Zinc-binding oxidoreductase CipB (RHTO_05094) in Rhodotorula toruloides

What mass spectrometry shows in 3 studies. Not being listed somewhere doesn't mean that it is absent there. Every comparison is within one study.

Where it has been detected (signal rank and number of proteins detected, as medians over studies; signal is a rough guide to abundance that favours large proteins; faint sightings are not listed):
  cultured cells; no. 1600 of 3100 (1 study)

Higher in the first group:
  Rhodotorula toruloides CBS 14 cells grown in batch bioreactor cultures under nitrogen limitation | xylose vs glucose as sole carbon source | quantified only in xylose (n=3)
  Rhodotorula toruloides cells grown on xylose in batch bioreactors | adapted strain with 20 mmol/L H2O2 (171 h) vs parental strain without H2O2 (168 h), both in late stationary phase | 1.7× (n=3)
  Rhodotorula toruloides CCT 7815 cells grown in batch bioreactors in chemically defined mineral medium | xylose vs glucose as carbon source, exponential phase | 5.2× (n=2)